UPF0261 protein BP1203 (BP1203), Bordetella pertussis

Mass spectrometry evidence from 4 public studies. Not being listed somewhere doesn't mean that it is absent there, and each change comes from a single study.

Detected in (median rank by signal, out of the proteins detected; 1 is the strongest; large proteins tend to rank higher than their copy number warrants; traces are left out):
- cultured cells	no. 990 of 1500 (3 studies, 570 to 1400)

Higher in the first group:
- Bordetella pertussis Tohama I cultured in Steiner-Scholte medium; iron-depleted vs iron-replete medium, wild type: quantified only in WT iron-depleted (n=4)
- Bordetella pertussis Tohama I cultured in Steiner-Scholte medium; iron-depleted vs iron-replete medium, hfq mutant: quantified only in hfq mutant iron-depleted (n=4)

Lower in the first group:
- Bordetella pertussis Tohama I bacterial cells grown in Stainer-Scholte medium; JN1 rplN 5'-UTR mutant vs wild type: 3.6x (n=3)